Uncharacterized ABC transporter ATP-binding protein YdbJ (ydbJ) in Bacillus subtilis [P96605]

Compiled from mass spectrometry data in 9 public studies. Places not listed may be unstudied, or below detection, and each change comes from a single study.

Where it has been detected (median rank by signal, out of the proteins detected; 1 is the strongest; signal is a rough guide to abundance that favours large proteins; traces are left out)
cultured cells  #650 of 1700 (6 studies, 580 to 830)
pellicle biofilm  #920 of 2500 (1 study)
spores  #870 of 1500 (2 studies, 870 to 880)

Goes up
ymcA deletion vs wild type, before heat shock, in Bacillus subtilis cultures grown in LB medium at 37 °C: 2x (n=3)
ymcA deletion vs wild type, late exponential phase, in Bacillus subtilis 168 cells grown in LB: 2.8x (n=4)
ymcA deletion vs (p)ppGpp0 parent, late exponential phase, in Bacillus subtilis 168 cells grown in LB: 3.1x (n=4)

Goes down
3% ethanol (60 min) vs untreated, in stressosome deletion strain, in Bacillus subtilis PY79 cells with clean deletion of rsbRA-rsbS and all other stressosome components: 1.6x (n=3)
transition phase vs late exponential phase, wild type, in Bacillus subtilis 168 cells grown in LB: 1.6x (n=4)